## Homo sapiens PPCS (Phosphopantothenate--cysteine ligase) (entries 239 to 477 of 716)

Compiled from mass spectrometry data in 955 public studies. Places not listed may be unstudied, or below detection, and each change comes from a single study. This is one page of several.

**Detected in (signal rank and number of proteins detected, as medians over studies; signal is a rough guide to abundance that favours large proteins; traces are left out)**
- esophagus	no. 2100 of 5900 (2 studies, 1700 to 2600)
- breast	no. 2100 of 5900 (3 studies, 1400 to 2400)
- meningioma	no. 1300 of 2100 (1 study)
- hepatocyte spheroids	no. 1600 of 3200 (3 studies, 1500 to 1600)
- SNU-C5 cells (Homo sapiens with Escherichia coli)	no. 2700 of 9100 (1 study)
- SNU-387 cells	no. 2200 of 6300 (2 studies, 1700 to 2700)
- lung adenocarcinoma cells	no. 2400 of 7100 (2 studies, 1600 to 3100)
- skin tumor	no. 2300 of 6500 (1 study)
- air-liquid interface bronchial epithelial cultures (Homo sapiens with Rhinovirus C)	no. 1200 of 1900 (1 study)
- C3A cells	no. 1600 of 3400 (1 study)
- HPAF-II cells	no. 2000 of 4900 (1 study)
- blood neutrophils	no. 1800 of 4000 (7 studies, 880 to 2000)
- monocytes (Homo sapiens with Zika virus)	no. 1500 of 2800 (1 study)
- bronchoalveolar lavage fluid	no. 1600 of 3200 (2 studies, 1200 to 2000)
- bile	no. 1300 of 2000 (2 studies)
- stem cell-derived cerebral organoids	no. 2100 of 5600 (1 study)
- iPSC-derived myoblasts	no. 2100 of 5700 (1 study)
- GAMG cells	no. 2400 of 7000 (2 studies, 2300 to 2400)
- low-grade serous ovarian cancer cells	no. 1600 of 3400 (1 study)
- Caco-2 cells	no. 2000 of 4900 (6 studies, 850 to 2200)
- RKO cells	no. 2300 of 6500 (6 studies, 2100 to 3400)
- HCC1937 cells	no. 1800 of 4100 (1 study)
- synovial fibroblasts	no. 2200 of 6000 (1 study)
- pancreatic tumor epithelium	no. 1600 of 3200 (1 study)
- osteoblasts	no. 2400 of 7100 (1 study)
- stem cell-derived cardiomyocyte aggregates	no. 1800 of 4000 (1 study)
- OKF6/TERT1 cells	no. 1800 of 4100 (1 study)
- pluripotent stem cells	no. 2100 of 5600 (1 study)
- left ventricle	no. 2100 of 5600 (4 studies, 2000 to 2500)
- lung tumor	no. 2000 of 4700 (5 studies, 960 to 2300)
- HepG2 cells	no. 2400 of 6700 (17 studies, middle half 2000 to 3100)
- hTERT RPE-1 cells	no. 2400 of 7100 (3 studies, 1200 to 2700)
- blood outgrowth endothelial cells	no. 2600 of 8300 (1 study)
- MEG-01 cells	no. 2500 of 7300 (2 studies, 2100 to 2800)
- Huh7 cells (Homo sapiens with SARS coronavirus)	no. 2300 of 6500 (1 study)
- HaCaT cells	no. 2400 of 7100 (4 studies, 1900 to 3700)
- SK-MEL-2 cells	no. 2300 of 6600 (1 study)
- naive B cells	no. 1700 of 3300 (2 studies, 950 to 2400)
- CD34+ hematopoietic stem/progenitor cells	no. 2400 of 7000 (1 study)
- endothelial colony forming cells	no. 2600 of 8300 (1 study)
- frontal cortex	no. 2200 of 5500 (2 studies, 1700 to 2600)
- trophoblast stem cells	no. 2100 of 5200 (2 studies, 1800 to 2300)
- MDA-MB-231 cells	no. 2200 of 5600 (25 studies, middle half 1600 to 2700)
- colorectal tumor	no. 1800 of 4000 (5 studies, 1400 to 2000)
- Caco-2 cells (Homo sapiens with Severe acute respiratory syndrome coronavirus 2)	no. 2100 of 5100 (4 studies, 1600 to 2300)
- honeycomb cyst airway	no. 1700 of 3500 (1 study)
- Flp-In T-REx 293 cells	no. 2700 of 8300 (1 study)
- bone marrow stromal stem cells	no. 1800 of 3700 (1 study)
- hepatocyte-like cells	no. 1700 of 3300 (1 study)
- HepaRG cells	no. 1400 of 2400 (1 study)
- Ishikawa cells	no. 2200 of 5400 (2 studies, 1700 to 2600)
- IMR-90 cells	no. 2500 of 7500 (1 study)
- AGS cells	no. 2100 of 5300 (3 studies, 1600 to 2300)
- kidney cortex	no. 2000 of 4600 (2 studies)
- HFFF2 cells (Homo sapiens with Human betaherpesvirus 5)	no. 2400 of 6800 (1 study)
- A549 cells (Homo sapiens with Severe acute respiratory syndrome coronavirus 2)	no. 2300 of 6000 (2 studies, 2200 to 2400)
- skin mast cells	no. 1600 of 2900 (1 study)
- left atrium	no. 2200 of 5300 (1 study)
- ileum	no. 1800 of 3500 (1 study)
- gingival fibroblasts (Homo sapiens with Human alphaherpesvirus 1)	no. 2100 of 5200 (1 study)
- Ramos cells	no. 2400 of 6600 (3 studies, 1900 to 2800)
- pancreatic stroma	no. 1300 of 2000 (1 study)
- fibroblasts	no. 2400 of 6800 (5 studies, 1800 to 4200)
- subcutaneous adipose tissue	no. 2100 of 4800 (2 studies, 1700 to 2400)
- SNU-C5 cells	no. 2700 of 8000 (1 study)
- olfactory mucosa	no. 1700 of 3300 (1 study)
- OCI-Ly1 cells	no. 2600 of 7900 (1 study)
- stem cell-derived islets	no. 2000 of 4700 (1 study)
- liver endothelial cells	no. 2700 of 8400 (1 study)
- intestinal epithelial cell monolayers	no. 2200 of 5500 (1 study)
- interventricular septum	no. 2200 of 5400 (1 study)
- VCaP cells	no. 2400 of 6300 (2 studies, 2100 to 2700)
- KGN cells	no. 1900 of 4100 (3 studies, 1800 to 2100)
- LPS141 cells	no. 2400 of 6600 (1 study)
- myocardium	no. 1600 of 2800 (1 study)
- HEK293 Flp-In cells	no. 2800 of 8400 (1 study)
- A673 cells	no. 2300 of 5900 (2 studies, 1800 to 2900)
- HBEC3-KT cells	no. 2000 of 4600 (1 study)
- LP-1 cells	no. 2700 of 8100 (1 study)
- DAOY cells	no. 2300 of 5900 (2 studies, 1800 to 2900)
- CD8+ T cells	no. 1500 of 2400 (2 studies, 1200 to 1700)
- PC-3 and PC-3M cells	no. 1600 of 2600 (1 study)
- bronchial epithelial cells	no. 2000 of 4600 (2 studies, 1600 to 2500)
- ovarian clear cell carcinoma cells	no. 2400 of 6100 (1 study)
- H1944 cells	no. 1600 of 2700 (1 study)
- bone marrow stromal cells	no. 1600 of 2800 (2 studies, 1100 to 2200)
- hematopoietic stem cells	no. 1800 of 3500 (1 study)
- left ventricle myocardium	no. 1600 of 2700 (2 studies, 1400 to 1800)
- middle temporal gyrus	no. 1700 of 3200 (1 study)
- ES-2 cells	no. 2100 of 4800 (1 study)
- HFF-1 cells	no. 2300 of 5400 (3 studies, 2000 to 2700)
- dermal fibroblasts	no. 2300 of 5300 (8 studies, middle half 1900 to 2300)
- SK-N-BE(2) cells	no. 2700 of 7600 (1 study)
- imBMEP-A cells	no. 1800 of 3500 (1 study)
- bladder cancer cell lines	no. 2200 of 4900 (1 study)
- RCC4 cells	no. 2500 of 6300 (1 study)
- ERα-CALUX cells	no. 2100 of 4700 (1 study)
- bone marrow mesenchymal stromal cells	no. 2200 of 4800 (2 studies, 2100 to 2200)
- brain	no. 2200 of 4900 (2 studies, 1200 to 3100)
- low-density neutrophils	no. 1800 of 3200 (1 study)
- UPMM2 cells	no. 1700 of 3000 (1 study)
- MRC-5 cells	no. 2400 of 5900 (1 study)
- DU145 cells	no. 2500 of 6200 (2 studies, 2400 to 2600)
- dermal lymphatic endothelial cells	no. 2100 of 4600 (1 study)
- blastocyst	no. 2400 of 5800 (1 study)
- epidermis	no. 1500 of 2400 (2 studies, 1300 to 1800)
- keratinocytes	no. 2000 of 4000 (5 studies, 1300 to 2300)
- MelJuSo cells	no. 2600 of 6700 (1 study)
- SKM-1 cells	no. 2400 of 6000 (1 study)
- adipose tissue mast cells	no. 1700 of 3000 (1 study)
- PNT1A cells	no. 2300 of 5300 (1 study)
- sensorimotor cortex	no. 1800 of 3200 (1 study)
- ARPE-19 cells	no. 2600 of 6600 (2 studies, 1800 to 3300)
- Ewing sarcoma cells	no. 2700 of 7300 (1 study)
- medulloblastoma	no. 2800 of 7700 (2 studies, 2200 to 3300)
- Hs 578T cells	no. 2400 of 5600 (2 studies, 830 to 4000)
- amnion	no. 1500 of 2100 (1 study)
- cartilage chondrocytes	no. 1800 of 3100 (1 study)
- CD8+ CAR-T cells	no. 2600 of 6400 (1 study)
- pancreatic islets	no. 2200 of 4700 (3 studies, 1900 to 2300)
- MRC-5 cells (Homo sapiens with Simian adenovirus Y25 with Severe acute respiratory syndrome coronavirus 2)	no. 2500 of 5900 (1 study)
- NCI-H660 cells	no. 3100 of 9500 (1 study)
- A549 cells (Homo sapiens with Simian adenovirus Y25 with Severe acute respiratory syndrome coronavirus 2)	no. 2600 of 6400 (1 study)
- endometrium	no. 2000 of 4000 (1 study)
- ME-1 cells	no. 2400 of 5800 (1 study)
- placenta	no. 1600 of 2500 (1 study)
- MIA PaCa-2 cells	no. 2500 of 6100 (7 studies, 1000 to 3400)
- OVCAR-3 cells	no. 3000 of 8700 (2 studies, 1900 to 4100)
- MKL-1 cells (Homo sapiens with Merkel cell polyomavirus)	no. 2000 of 3900 (1 study)
- SCC13 cells	no. 2100 of 4400 (1 study)
- patient-derived glioblastoma cells	no. 2100 of 4100 (1 study)
- skeletal muscle	no. 2100 of 4200 (3 studies, 1600 to 2500)
- glioblastoma cells	no. 2800 of 7200 (3 studies, 2000 to 3500)
- skin fibroblasts	no. 2200 of 4400 (7 studies, 1400 to 3200)
- induced regulatory T cells	no. 1900 of 3500 (1 study)
- SCaBER cells	no. 2400 of 5400 (1 study)
- H1792 cells	no. 1800 of 2900 (1 study)
- MCF7-TR cells	no. 1800 of 3100 (1 study)
- LM2 cells	no. 2800 of 7400 (1 study)
- iPSC-derived astrocytes	no. 2700 of 6900 (2 studies, 2700 to 2800)
- KM12L4a cells	no. 2500 of 5600 (1 study)
- pancreatic β-like cell spheroids	no. 1600 of 2400 (1 study)
- UPMM3 cells	no. 1900 of 3200 (1 study)
- peripheral blood leukemia cells	no. 2500 of 5600 (3 studies, 2000 to 2600)
- mesenchymal stem cells	no. 2400 of 5400 (2 studies, 1900 to 3000)
- U937 cells	no. 2500 of 5800 (5 studies, 2200 to 3800)
- A-498 cells	no. 2800 of 7400 (1 study)
- U1 cells (Homo sapiens with Human immunodeficiency virus 1)	no. 2700 of 6400 (1 study)
- Huh7 cells (Homo sapiens with MERS coronavirus)	no. 2800 of 6900 (1 study)
- HepAD38 cells	no. 2200 of 4400 (1 study)
- SUM159PT cells	no. 2500 of 5600 (5 studies, 2000 to 5000)
- lung endothelial cells	no. 3100 of 8500 (1 study)
- umbilical vein endothelial cells	no. 2600 of 5900 (3 studies, 1900 to 3100)
- peripheral blood AML blasts	no. 2500 of 5500 (1 study)
- EOL-1 cells	no. 2600 of 5900 (1 study)
- cardiac endothelial cells	no. 3100 of 8400 (1 study)
- HFF-1 cells (Homo sapiens with Human betaherpesvirus 5)	no. 2400 of 5100 (1 study)
- foreskin fibroblasts	no. 2900 of 7200 (1 study)
- myotubes	no. 2300 of 4800 (1 study)
- UM-UC-3 cells	no. 2200 of 4100 (2 studies, 2100 to 2200)
- giant cell tumor of bone cells	no. 2800 of 7000 (1 study)
- hepatic stellate cells	no. 2700 of 6400 (1 study)
- lentoid bodies	no. 3200 of 8700 (1 study)
- HEK293 cells	no. 2900 of 7100 (28 studies, middle half 2400 to 3200)
- AML cells	no. 2600 of 5800 (4 studies, 1300 to 3600)
- cultured adipocytes	no. 2600 of 6000 (1 study)
- olfactory neuroepithelial cells	no. 1800 of 2900 (1 study)
- cardiac fibroblasts	no. 1900 of 3200 (2 studies, 1700 to 2200)
- RPE1 cells	no. 2300 of 4300 (2 studies, 2000 to 2500)
- cardiac organoids	no. 2500 of 5200 (2 studies, 2200 to 2800)
- brain microvascular endothelial cells	no. 2400 of 4900 (5 studies, 1900 to 3100)
- peripheral blood leukocytes	no. 2200 of 4100 (1 study)
- brain endothelial cells	no. 3200 of 8500 (1 study)
- iPSC-derived cortical neurons	no. 2500 of 5500 (2 studies, 2400 to 2700)
- Huh7 cells	no. 3000 of 7600 (7 studies, 1900 to 3200)
- cancer cell lines	no. 2900 of 6900 (2 studies, 2000 to 3700)
- head and neck squamous cell carcinoma tumor	no. 3300 of 9200 (1 study)
- CD4+ T cells	no. 2500 of 5300 (2 studies, 1600 to 3400)
- RMG-1 cells	no. 1800 of 2500 (1 study)
- luminal progenitor cells	no. 2700 of 5800 (1 study)
- right atrium	no. 2500 of 5200 (2 studies, 2200 to 2800)
- fibroblasts (Homo sapiens with Murine respirovirus)	no. 3000 of 7300 (1 study)
- cerebral organoids	no. 3000 of 7200 (4 studies, 1400 to 3700)
- iPSC-derived neural cells	no. 3200 of 8300 (1 study)
- gastric cancer cell lines	no. 3000 of 7500 (1 study)
- heart left ventricle	no. 2900 of 6800 (2 studies, 2800 to 3000)
- bone marrow mesenchymal stem cells	no. 2600 of 5500 (2 studies, 2400 to 2800)
- aortic smooth muscle cells	no. 2600 of 5300 (1 study)
- OE33 cells	no. 2600 of 5500 (1 study)
- occipital cortex	no. 2200 of 3800 (1 study)
- iPSC-derived cardiomyocytes	no. 2800 of 6100 (6 studies, 1400 to 5000)
- NB4 cells	no. 2500 of 4900 (2 studies, 1900 to 3100)
- Purkinje cells	no. 2100 of 3400 (1 study)
- kidney endothelial cells	no. 3300 of 8500 (1 study)
- pancreatic stellate cells	no. 2300 of 4200 (1 study)
- SET-2 cells	no. 2800 of 5900 (1 study)
- induced hepatocytes	no. 2700 of 5900 (1 study)
- activated CD4+ T cells	no. 2100 of 3400 (1 study)
- brainstem	no. 2300 of 4000 (1 study)
- HL-60 cells	no. 2700 of 5700 (3 studies, 2700 to 3800)
- bronchial epithelial cells (Homo sapiens with Severe acute respiratory syndrome-related coronavirus)	no. 2700 of 5400 (1 study)
- aortic endothelial cells	no. 2900 of 6100 (2 studies, 2500 to 3200)
- aortic valve	no. 2300 of 3800 (1 study)
- adipocytes	no. 2200 of 3700 (2 studies, 1600 to 2900)
- HEK293T cells	no. 3000 of 6700 (22 studies, middle half 2500 to 3500)
- N/TERT keratinocytes	no. 2500 of 4700 (1 study)
- SH-SY5Y cells	no. 3200 of 7500 (11 studies, middle half 2600 to 3500)
- tumor	no. 2900 of 6200 (1 study)
- oral squamous cell carcinoma	no. 2500 of 4600 (1 study)
- white matter	no. 3100 of 6900 (1 study)
- prostate cancer cells	no. 3400 of 8400 (2 studies, 2700 to 4100)
- neural progenitor cells	no. 3200 of 7300 (3 studies, 1600 to 3500)
- cholangiocytes	no. 3200 of 7500 (1 study)
- RPTEC/TERT1 cells	no. 2100 of 3300 (2 studies, 1800 to 2500)
- MD55A3 cells	no. 3300 of 7700 (1 study)
- OCI-AML3 cells	no. 2900 of 6000 (1 study)
- TEX cells	no. 3100 of 6800 (1 study)
- bronchial epithelial cells (Homo sapiens with Severe acute respiratory syndrome coronavirus 2)	no. 2700 of 5400 (1 study)
- dentate gyrus	no. 2600 of 4900 (1 study)
- colon cancer cells	no. 3000 of 6100 (1 study)
- EGI-1 cells	no. 2900 of 5800 (1 study)
- HGEK-16 gingival keratinocytes (Homo sapiens with Aggregatibacter actinomycetemcomitans)	no. 2200 of 3300 (1 study)
- Kasumi-1 cells	no. 2500 of 4500 (3 studies, 1600 to 3300)
- OCI-AML5 cells	no. 2900 of 5900 (1 study)
- KYSE-270 cells	no. 3500 of 8300 (1 study)
- trophectoderm stem cells	no. 2100 of 3000 (1 study)
- HPNE cells	no. 2700 of 4900 (1 study)
- cerebellum	no. 2400 of 3800 (1 study)
- HT-1080 cells	no. 3500 of 8200 (3 studies, 3100 to 3900)
- articular chondrocytes	no. 3300 of 7200 (1 study)
- induced pluripotent stem cells	no. 3400 of 7700 (12 studies, middle half 3300 to 4100)
- HFFF-TERT fibroblasts (Homo sapiens with Human betaherpesvirus 5)	no. 3200 of 7000 (2 studies, 2600 to 3800)
- RPMI-8226 cells	no. 3000 of 6200 (2 studies, 2700 to 3400)
- temporal cortex	no. 2700 of 4800 (2 studies, 2400 to 3000)
- Expi293F cells	no. 2300 of 3400 (1 study)
- Huh7 cells (Homo sapiens with Severe acute respiratory syndrome coronavirus 2)	no. 3000 of 5900 (2 studies, 2800 to 3200)
- HGEK-16 gingival keratinocytes (Homo sapiens with Aggregatibacter aphrophilus with Aggregatibacter actinomycetemcomitans)	no. 2200 of 3300 (1 study)
- PLB-985 cells	no. 3000 of 5900 (1 study)
- HEL92.1.7 cells	no. 3000 of 5800 (1 study)